Title: Lumazine

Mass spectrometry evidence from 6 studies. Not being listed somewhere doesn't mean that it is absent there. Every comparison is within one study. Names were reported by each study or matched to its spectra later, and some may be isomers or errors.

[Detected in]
• cultured cells (Synechococcus elongatus)	2 studies
• L1 larva (Caenorhabditis elegans)	1 study
• cultured cells (Fischerella muscicola)	1 study
• urine (Homo sapiens)	1 study
• cultured cells (Mastigocladus laminosus)	1 study
• kidney cortex (Mus musculus)	1 study
• cultured cells (Synechococcus sp. PCC 7502)	1 study